**Proteins released by hydroxylamine from the guanidine-insoluble residue of modern cow bone [1-146 of 292]**

Cow bone was demineralised and extracted first with guanidine hydrochloride. The insoluble pellet left over was then treated overnight with alkaline hydroxylamine. Hydroxylamine chemically cleaves peptide bonds between asparagine and glycine, which helps release tightly cross-linked matrix proteins such as collagen that resist the first extraction.

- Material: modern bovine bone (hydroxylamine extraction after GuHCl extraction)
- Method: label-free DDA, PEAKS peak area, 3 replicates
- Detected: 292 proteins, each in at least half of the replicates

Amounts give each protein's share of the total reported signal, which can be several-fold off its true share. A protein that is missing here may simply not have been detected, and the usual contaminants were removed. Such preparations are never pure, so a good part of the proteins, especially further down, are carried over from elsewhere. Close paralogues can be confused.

rank	gene	accession	protein	abundance (ppm)	found_in
1	COL1A1	P02453	Collagen alpha-1(I) chain	770000	3/3
2	COL1A2	P02465	Collagen alpha-2(I) chain	220000	3/3
3	COL5A1	G3MZI7	Collagen type V alpha 1 chain	1100	3/3
4	SPARC	P13213	SPARC	1100	3/3
5	AHSG	P12763	Alpha-2-HS-glycoprotein	1000	3/3
6	COL5A3	F1MJQ6	Collagen type V alpha 3 chain	900	3/3
7	COL2A1	P02459	Collagen alpha-1(II) chain	800	3/3
8	COL11A1	F1N0K0	Collagen alpha-1(XI) chain	620	3/3
9	ALB	A0A140T897	Albumin	610	3/3
10	F2	P00735	Prothrombin	550	3/3
11	CHAD	C6KE16	Chondroadherin	390	3/3
12	BGN	P21809	Biglycan	300	3/3
13	OMD	G3X6Y4	Osteomodulin	230	3/3
14	MGP	P07507	Matrix Gla protein	220	3/3
15	COL5A2	F1N2Y2	Collagen type V alpha 2 chain	220	3/3
16	HBA	P01966	Hemoglobin subunit alpha	160	3/3
17	SERPINF1	Q95121	Pigment epithelium-derived factor	130	3/3
18	C3	Q2UVX4	Complement C3	120	3/3
19	LUM	Q05443	Lumican	110	3/3
20	DCN	P21793	Decorin	100	3/3
21	COL6A3	E1BB91	Collagen type VI alpha 3 chain	81	3/3
22	COL11A2	Q32S24	Collagen alpha-2(XI) chain	81	3/3
23	VTN	Q3ZBS7	Vitronectin	71	3/3
24	APOA1	P15497	Apolipoprotein A-I	71	3/3
25	SPP2	Q27967	Secreted phosphoprotein 24	63	3/3
26	I7CT57	I7CT57	Vitamin D-binding protein	58	3/3
27	VIM	P48616	Vimentin	57	3/3
28	C9	Q3MHN2	Complement component C9	55	3/3
29	P62803	P62803	Histone H4	51	3/3
30	COL3A1	Q08E14	Collagen alpha-1(III) chain	50	3/3
31	MB	P02192	Myoglobin	49	3/3
32	OLFML3	Q0VCP3	Olfactomedin-like protein 3	41	3/3
33	PROS1	P07224	Vitamin K-dependent protein S	39	3/3
34	HBB	D4QBB3	Hemoglobin beta	36	3/3
35	COL12A1	F1N401	Collagen alpha-1(XII) chain	36	3/3
36	SERPINC1	A0A3Q1NJR8	Antithrombin-III	34	3/3
37	NUCB1	A0A452DHZ5	Nucleobindin-1	34	3/3
38	COL6A1	E1BI98	Collagen type VI alpha 1 chain	32	3/3
39	HSPG2	F1MER7	Heparan sulfate proteoglycan 2	19	3/3
40	P84227	P84227	Histone H3.2	18	3/3
41	H3-3A	Q5E9F8	Histone H3.3	18	3/3
42	IBSP	Q28862	Integrin-binding sialoprotein	17	3/3
43	F9	F1MBC5	Coagulation factor IX	17	3/3
44	GAPDH	P10096	Glyceraldehyde-3-phosphate dehydrogenase	16	3/3
45	COL4A4	Q29442	Collagen alpha-4(IV) chain	15	3/3
46	COL6A2	F1MKG2	Collagen type VI alpha 2 chain	15	3/3
47	H2BC12	Q2M2T1	Histone H2B type 1-K	14	3/3
48	H2B	Q32S29	Histone H2B	14	3/3
49	A0A3Q1N3I9	A0A3Q1N3I9	Ig-like domain-containing protein	13	3/3
50	G3N0V0	G3N0V0	Uncharacterized protein	13	3/3
51	SERPIND1	A6QPP2	SERPIND1 protein	13	3/3
52	PCOLCE	Q2HJB6	Procollagen C-endopeptidase enhancer	13	3/3
53	ANXA2	P04272	Annexin A2	13	3/3
54	CLEC11A	A5D7L1	C-type lectin domain containing 11A	13	3/3
55	LOC100297725	G3MYD7	Histone H3	12	2/3
56	CA3	Q3SZX4	Carbonic anhydrase 3	12	3/3
57	HTRA1	F1N152	Serine protease HTRA1	12	3/3
58	ANXA5	A0A3Q1MU33	Annexin	11	3/3
59	SERPINH1	Q2KJH6	Serpin H1	11	3/3
60	A0A3Q1M3L6	A0A3Q1M3L6	Ig-like domain-containing protein	11	3/3
61	F10	Q3MHW2	F10 protein	11	3/3
62	LOX	A5D7S7	Lysyl oxidase homolog	11	3/3
63	H2AJ	Q3ZBX9	Histone H2A.J	10	2/3
64	H2AC17	A0A3Q1N7K2	Histone H2A	10	2/3
65	H2AW	A4IFU5	Histone H2A	10	2/3
66	H2AC6	F2Z4J1	Histone H2A	10	2/3
67	H2AFX	Q17QG8	Histone H2A	10	2/3
68	H2AZ1	P0C0S4	Histone H2A.Z	10	2/3
69	OGN	P19879	Mimecan	10	3/3
70	THBS1	F1N3A1	Thrombospondin-1	9.8	3/3
71	P4HB	P05307	Protein disulfide-isomerase	9.5	3/3
72	ASPN	Q3ZBN5	Asporin	8.1	3/3
73	DPT	P19427	Dermatopontin	8	3/3
74	CLEC3B	Q2KIS7	Tetranectin	7.9	3/3
75	FGA	P02672	Fibrinogen alpha chain	7.4	3/3
76	MYH7	F1MM07	Myosin-7	7.4	3/3
77	TNC	A0A3Q1LIW2	Tenascin C	7.1	3/3
78	LOC107131209	F1MVK1	Uncharacterized protein	7.1	3/3
79	GSN	F1N1I6	Gelsolin	6.9	3/3
80	COL18A1	A8E654	COL18A1 protein	6.9	3/3
81	ALPL	P09487	Alkaline phosphatase, tissue-nonspecific isozyme	5.9	3/3
82	CPZ	A0A3Q1LSP9	Carboxypeptidase Z	5.8	3/3
83	MSN	Q2HJ49	Moesin	5.6	3/3
84	EEF1A1	P68103	Elongation factor 1-alpha 1	5.4	3/3
85	FBLN1	A0A3Q1MG73	Fibulin-1	5.3	3/3
86	HSPA5	Q0VCX2	Endoplasmic reticulum chaperone BiP	5.1	3/3
87	FMOD	P13605	Fibromodulin	5.1	3/3
88	FGB	F1MAV0	Fibrinogen beta chain	5	3/3
89	ACTA1	P68138	Actin, alpha skeletal muscle	4.9	3/3
90	HSP90B1	Q95M18	Endoplasmin	4.9	3/3
91	IGFBP5	Q05717	Insulin-like growth factor-binding protein 5	4.7	3/3
92	ALDOA	A6QLL8	Fructose-bisphosphate aldolase	4.2	3/3
93	BGLAP	P02820	Osteocalcin	4.1	3/3
94	A2M	Q7SIH1	Alpha-2-macroglobulin	4.1	3/3
95	FN1	A0A3Q1NHX9	Fibronectin	3.8	3/3
96	FGG	Q3SZZ9	FGG protein	3.8	3/3
97	APP	A0A3Q1MI56	Amyloid-beta A4 protein	3.8	3/3
98	TNN	E1BB79	Tenascin N	3.7	3/3
99	CKAP4	F1ME65	Cytoskeleton associated protein 4	3.6	3/3
100	FLNA	F1N169	Filamin A	3.5	3/3
101	COL17A1	A6QPB3	Collagen alpha-1(XVII) chain	3.5	3/3
102	CKM	Q9XSC6	Creatine kinase M-type	3.5	3/3
103	AEBP1	F1N1C7	AE binding protein 1	3.4	3/3
104	O97567	O97567	Transcription factor AEBP1	3.4	3/3
105	HSP90AA1	Q76LV2	Heat shock protein HSP 90-alpha	3.2	3/3
106	CALM	P62157	Calmodulin	3	3/3
107	THBS2	Q95116	Thrombospondin-2	2.9	3/3
108	CFL1	B0JYL8	Cofilin-1	2.9	3/3
109	SRPX	A0A3Q1LYQ1	Sushi repeat containing protein X-linked	2.7	3/3
110	LMNA	Q3SZI2	Lamin A/C	2.7	3/3
111	COL16A1	G3MXK9	Collagen type XVI alpha 1 chain	2.7	3/3
112	SPON1	Q9GLX9	Spondin-1	2.7	3/3
113	ACTN4	A5D7D1	Alpha-actinin-4	2.5	2/3
114	APOA2	P81644	Apolipoprotein A-II	2.5	3/3
115	POSTN	A0A3Q1NNK1	Periostin	2.5	3/3
116	FHL1	G3MZ95	Four and a half LIM domains 1	2.4	3/3
117	CFH	A0A3Q1LS74	Complement factor H	2.4	3/3
118	CTHRC1	A2VDY0	Collagen triple helix repeat containing 1	2.4	3/3
119	TF	Q29443	Serotransferrin	2.3	3/3
120	ATP1A1	A0A3Q1MDM5	Sodium/potassium-transporting ATPase subunit alpha	2.3	3/3
121	MFGE8	Q95114	Lactadherin	2.3	3/3
122	IGL@	Q3T101	IGL@ protein	2.3	3/3
123	IGLL1	A4IFI0	IGLL1 protein	2.3	3/3
124	SGMS2	E1BNX6	Sphingomyelin synthase 2	2.2	3/3
125	ENO1	Q9XSJ4	Alpha-enolase	2.2	3/3
126	HSPA8	P19120	Heat shock cognate 71 kDa protein	2.2	3/3
127	PROC	A0A140T851	Vitamin K-dependent protein C	2.1	3/3
128	TMEM119	F1N070	Transmembrane protein 119	2.1	3/3
129	CPE	P04836	Carboxypeptidase E	2	3/3
130	BMP3	P22444	Bone morphogenetic protein 3	2	3/3
131	PPIB	P80311	Peptidyl-prolyl cis-trans isomerase B	2	3/3
132	TGFBI	F1MBS3	Transforming growth factor-beta-induced protein ig-h3	2	3/3
133	MYH9	F1MQ37	Myosin heavy chain 9	2	3/3
134	MMP2	Q9GLE5	72 kDa type IV collagenase	2	3/3
135	SMPD3	A0A3Q1MBB8	Sphingomyelin phosphodiesterase	2	3/3
136	MEPE	E1BG36	Matrix extracellular phosphoglycoprotein	1.9	3/3
137	ADIPOQ	Q3Y5Z3	Adiponectin	1.9	3/3
138	PKM	A5D984	Pyruvate kinase	1.9	3/3
139	ANXA1	F1N650	Annexin	1.7	3/3
140	I6YIV1	I6YIV1	Annexin	1.7	3/3
141	HSPB1	A0A1C9EIX6	Heat shock protein beta-1	1.7	3/3
142	CDH2	P19534	Cadherin-2	1.7	3/3
143	COL8A1	Q1JPC3	Alpha 1 type VIII collagen	1.7	3/3
144	LRRC15	F1MMI6	Leucine rich repeat containing 15	1.7	3/3
145	ATP5F1A	P19483	ATP synthase F(1) complex subunit alpha, mitochondrial	1.6	3/3
146	NUCB2	Q0IIH5	Nucleobindin 2	1.6	3/3

Values are shares of total protein intensity, not amounts. Collagen alpha-1(I) alone makes up about three quarters of the total. Minor fibrillar collagens (types V, XI and II) rank high among the rest, and type III is also detected. Non-collagenous matrix proteins such as SPARC, chondroadherin, osteomodulin, matrix Gla protein and integrin-binding sialoprotein are still detected, together with plasma proteins from blood trapped in the bone.